Title: Protein disulfide-isomerase (PDIA4), Felis catus

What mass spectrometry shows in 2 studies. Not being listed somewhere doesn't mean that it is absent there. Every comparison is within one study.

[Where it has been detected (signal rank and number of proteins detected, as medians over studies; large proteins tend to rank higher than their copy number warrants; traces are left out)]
  oocytes; #39 of 3200 (1 study)
  renal cortex; #180 of 2600 (1 study)
  renal medulla; #220 of 2400 (1 study)